Title: Retinol binding protein 1 (RBP1), Sus scrofa [A0A5G2QTV7]

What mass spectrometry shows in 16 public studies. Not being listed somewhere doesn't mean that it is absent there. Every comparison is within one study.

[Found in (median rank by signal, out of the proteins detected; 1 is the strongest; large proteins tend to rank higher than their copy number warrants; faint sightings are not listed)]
lung upper lobe [rank 910 of 2900 (1 study)]
lung lower lobe [rank 990 of 3200 (1 study)]
lung [rank 1300 of 4200 (2 studies, 1200 to 1400)]
granulosa cells [rank 1200 of 3700 (2 studies, 1200 to 1300)]
caudate nucleus [rank 1500 of 5100 (1 study)]
liver [rank 1700 of 5600 (1 study)]
right atrium [rank 1900 of 5200 (1 study)]
lung [rank 1900 of 4600 (1 study)]
endometrium [rank 2100 of 5100 (1 study)]
anterior pituitary cells [rank 2400 of 6400 (1 study)]
left atrium [rank 2200 of 5200 (1 study)]
duodenum [rank 2000 of 3500 (1 study)]
cerebral cortex [rank 2500 of 4600 (1 study)]
pancreas [rank 3200 of 6000 (1 study)]
right ventricle [rank 3100 of 5000 (1 study)]
left ventricle [rank 3200 of 5000 (1 study)]
pancreatic ductal organoids [rank 4400 of 8300 (1 study)]

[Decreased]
backfat of Ningxiang barrow pigs; 360 days vs 60 days of age: 1.5x (n=3)
longissimus dorsi muscle of large-body Lijiang pigs; 6 months vs 0 months old, large-body Lijiang pigs: 1.9x (n=3)